**Left ventricle of mice carrying the alpha-myosin heavy chain R719W cardiomyopathy mutation versus wild type**

Mice heterozygous for the Arg719Trp mutation in alpha-myosin heavy chain (Myh6), a mutation that causes hypertrophic cardiomyopathy in people, develop thickened, fibrotic left ventricles. The study used cyclosporine to accelerate disease onset, treating wild-type mice for comparison, and left ventricular tissue was compared between mutant and wild-type animals.

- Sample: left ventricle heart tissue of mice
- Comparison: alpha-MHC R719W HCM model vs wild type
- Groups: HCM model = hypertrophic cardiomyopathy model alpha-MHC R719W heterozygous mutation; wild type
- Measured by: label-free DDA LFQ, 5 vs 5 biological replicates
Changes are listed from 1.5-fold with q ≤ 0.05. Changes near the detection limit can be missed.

Of 1581 proteins compared, none was higher and 1 lower in “HCM model” than in “wild type”.

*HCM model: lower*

| Symbol | Name | Fold change | Consistent replicates |
| --- | --- | --- | --- |
| Rtn2 | Reticulon-2 | 2× | 5/5 |

Reticulon-2, a membrane-shaping protein of the endoplasmic and sarcoplasmic reticulum that is abundant in muscle, stands out, lower in the mutant hearts.